== Kdo2-Lipid A stimulation for 8 hours versus untreated mouse RAW 264.7 macrophages: fatty acids and eicosanoids ==

Kdo2-Lipid A is a chemically defined substructure of bacterial lipopolysaccharide that activates macrophages through the TLR4 receptor. RAW 264.7 mouse macrophages were exposed to it for 8 hours and compared with untreated cells harvested at the same time. Activated macrophages induce cyclooxygenase-2, which converts arachidonic acid into prostaglandins and related eicosanoids.

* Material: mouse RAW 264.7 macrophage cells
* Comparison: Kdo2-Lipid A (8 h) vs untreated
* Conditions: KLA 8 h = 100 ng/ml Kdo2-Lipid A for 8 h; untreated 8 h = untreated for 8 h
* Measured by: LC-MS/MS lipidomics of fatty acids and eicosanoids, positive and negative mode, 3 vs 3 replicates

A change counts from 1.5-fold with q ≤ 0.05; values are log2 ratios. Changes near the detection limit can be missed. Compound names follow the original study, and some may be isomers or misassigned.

Of 37 compounds compared, 3 were higher and none lower in “KLA 8 h” than in “untreated 8 h”.

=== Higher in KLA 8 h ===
* 15-deoxy-PGD2	+5.6
* 15-deoxy-PGJ2	+4.0
* 11-HETE	+3.9

15-Deoxy-PGD2 and 15-deoxy-PGJ2, which form when PGD2 loses water, rise alongside 11-HETE, a by-product of cyclooxygenase. This points to induction of the cyclooxygenase and PGD2 pathway.